== NRCAM – Neuronal cell adhesion molecule, Canis lupus ==

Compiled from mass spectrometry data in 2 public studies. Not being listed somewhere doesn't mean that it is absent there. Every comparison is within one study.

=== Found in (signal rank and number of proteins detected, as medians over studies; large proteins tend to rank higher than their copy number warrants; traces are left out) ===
cerebrospinal fluid — no. 170 of 1000 (1 study)
endothelial colony-forming cells — no. 3000 of 7200 (1 study)

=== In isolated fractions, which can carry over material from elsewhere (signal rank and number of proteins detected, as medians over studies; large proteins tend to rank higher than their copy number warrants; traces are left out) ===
cerebrospinal fluid, SEC fraction 5 — no. 120 of 1200 (1 study)
cerebrospinal fluid, depleted of abundant proteins — no. 140 of 1100 (1 study)
cerebrospinal fluid, SEC fraction 4 — no. 210 of 1100 (1 study)

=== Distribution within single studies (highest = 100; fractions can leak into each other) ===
fractions of cerebrospinal fluid: depleted of abundant proteins 100, SEC fraction 5 83, whole 61, SEC fraction 4 28, down to extracellular vesicles 13

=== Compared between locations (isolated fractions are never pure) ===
SEC fraction 3 (EV-enriched) vs intact CSF — pooled cerebrospinal fluid from dogs — 4.7× lower (n=3)
SEC fraction 3 vs SEC fraction 4 — pooled cerebrospinal fluid from dogs — 2.6× lower (n=3)
SEC fraction 3 vs SEC fraction 5 — pooled cerebrospinal fluid from dogs — 7.6× lower (n=3)